RBM27 – Uncharacterized protein, Gallus gallus

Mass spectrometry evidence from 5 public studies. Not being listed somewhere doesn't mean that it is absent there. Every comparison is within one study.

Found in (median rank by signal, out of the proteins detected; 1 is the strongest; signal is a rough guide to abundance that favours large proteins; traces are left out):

• bursa of Fabricius (Gallus gallus with Reticuloendotheliosis virus) — #1200 of 5600 (1 study)
• DT40 cells — #1400 of 5100 (2 studies, 1400 to 1500)
• midbrain — #1700 of 5800 (1 study)
• chondrogenic micromass culture — #3100 of 5900 (1 study)

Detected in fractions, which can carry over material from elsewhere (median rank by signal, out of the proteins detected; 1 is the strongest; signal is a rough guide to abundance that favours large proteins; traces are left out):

• DT40 cells, chromatin — #460 of 4200 (1 study)

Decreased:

• day 15 vs day 1 of chondrogenic culture, in chondrogenic micromass cultures from chicken embryonic limb bud chondroprogenitor cells: 1.7-fold (n=3)
• day 6 vs day 1 of chondrogenic culture, in chondrogenic micromass cultures from chicken embryonic limb bud chondroprogenitor cells: 3-fold (n=3)